Title: LOC_Os10g32710 – Os10g0464100 protein in Oryza sativa

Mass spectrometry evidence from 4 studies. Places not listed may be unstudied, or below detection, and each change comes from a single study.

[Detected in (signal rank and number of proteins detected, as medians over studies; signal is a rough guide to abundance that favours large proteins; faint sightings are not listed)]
leaf (Oryza sativa with Magnaporthe oryzae)  rank 1400 of 2300 (1 study)
leaf  rank 1600 of 2900 (3 studies, 640 to 1800)
shoot  rank 2500 of 4300 (1 study)
shoot (Oryza sativa with Rhizoctonia solani)  rank 2800 of 4300 (1 study)